# aat, Leucyl/phenylalanyl-tRNA--protein transferase in Pseudomonas aeruginosa

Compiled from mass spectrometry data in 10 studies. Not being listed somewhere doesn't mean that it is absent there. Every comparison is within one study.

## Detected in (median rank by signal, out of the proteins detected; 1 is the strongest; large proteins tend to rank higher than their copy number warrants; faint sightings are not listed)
* cultured cells (Pseudomonas aeruginosa with Pseudomonas phage WCHPA-P1)	rank 2000 of 3400 (1 study)
* cultured cells (Pseudomonas aeruginosa with Pseudomonas phage phiKZ)	rank 2000 of 3000 (2 studies, 1600 to 2300)
* cultured cells	rank 2200 of 3900 (5 studies, 1200 to 2300)

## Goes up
* oxaborole-resistant mutant 10 vs wild type [Pseudomonas aeruginosa cultured in LB medium to early stationary phase]: 1.5-fold (n=4)
* 3 h vs 1 h of growth [Pseudomonas aeruginosa PA14 liquid cultures]: 1.6-fold (n=4)